# TCDM_10532 – Symplekin C-terminal domain-containing protein, Trypanosoma cruzi

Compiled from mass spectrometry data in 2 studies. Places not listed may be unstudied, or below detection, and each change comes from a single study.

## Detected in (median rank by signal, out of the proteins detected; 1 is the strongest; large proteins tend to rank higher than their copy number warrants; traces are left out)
cultured cells (Trypanosoma cruzi with Rattus norvegicus)  no. 910 of 3100 (1 study)
cultured cells  no. 1500 of 3400 (2 studies, 1400 to 1700)

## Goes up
amastigotes vs epimastigotes, in Trypanosoma cruzi Sylvio X10 amastigotes purified from infected H9-C2 cardiomyocyte cultures vs Trypanosoma cruzi Sylvio X10 epimastigotes from axenic culture: 1.8× (n=4)